Title: Danio rerio TGF-beta activated kinase 1/MAP3K7 binding protein 1 (tab1)

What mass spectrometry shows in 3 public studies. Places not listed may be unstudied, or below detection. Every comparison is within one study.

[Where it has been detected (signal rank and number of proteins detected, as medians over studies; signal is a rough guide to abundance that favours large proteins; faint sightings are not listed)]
* ventricle — rank 2600 of 5000 (1 study)
* atrium — rank 3000 of 5300 (1 study)
* liver — rank 3500 of 5200 (1 study)
* embryo — rank 4700 of 7700 (1 study)